== Cenps Centromere protein S in Mus musculus [Q9D084] ==

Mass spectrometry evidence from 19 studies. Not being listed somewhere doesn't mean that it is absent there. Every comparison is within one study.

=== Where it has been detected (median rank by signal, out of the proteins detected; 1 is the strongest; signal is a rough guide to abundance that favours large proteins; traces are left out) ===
• CD4+ T cells  #3200 of 6600 (2 studies, 960 to 5400)
• embryonic stem cells  #3100 of 6100 (5 studies, 2200 to 5500)
• mini-oocytes  #3400 of 6000 (1 study)
• hepatoma cells  #4100 of 8600 (1 study)
• MIN6 cells  #4300 of 8300 (1 study)
• ML-1 cells  #4600 of 7000 (1 study)

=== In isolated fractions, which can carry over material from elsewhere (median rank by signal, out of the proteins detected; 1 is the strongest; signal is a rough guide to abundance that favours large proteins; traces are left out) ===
• embryonic stem cells, chromatin  #1700 of 6100 (2 studies, 1200 to 2100)

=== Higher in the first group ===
• B cells purified from lymph nodes of adult C57BL/6 mice | anti-CD40 + IL-4 (40 h) vs naive | quantified only in CD40 + IL-4 (n=3)
• B cells purified from lymph nodes of adult C57BL/6 mice | anti-IgM + anti-CD40 + IL-4 (40 h) vs naive | quantified only in IgM + CD40 + IL-4 (n=3)
• B cells purified from lymph nodes of adult C57BL/6 mice | anti-IgM + IL-4 (40 h) vs naive | quantified only in IgM + IL-4 (n=3)
• CD8 T cells sorted from lymph nodes of P14 TCR-transgenic mice after in vitro peptide stimulation | PD184352 (2 uM) vs no inhibitor, both GP33-stimulated for 24 h | 1.7x (n=3)
• CD8+ T cells from wild-type mice | CD3/CD28 stimulation for 48 h vs not stimulated, Foxk1 knockout | 5.2x (n=4)

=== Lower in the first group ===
• tibial bone marrow of adult male C57BL/6JCrl mice | adenine-induced chronic kidney disease vs control diet, both vehicle-treated | 1.6x (n=5)
• mouse EPP2 pancreatic cancer cells with doxycycline-induced Cas9 | Ctu1 knockout vs control, both with 50 nM rapamycin | 1.7x (n=5)
• mouse EPP2 pancreatic cancer cells with doxycycline-induced Cas9 | 50 nM rapamycin (40 h) vs DMSO in Ctu1 knockout cells | 1.6x (n=5)

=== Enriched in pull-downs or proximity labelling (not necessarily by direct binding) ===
• mitotic lysate pellet of metaphase-arrested mouse E14Tg2a embryonic stem cells | flow-sorted mitotic chromosomes vs mitotic lysate pellet | quantified only in Sorted chromosomes (n=3)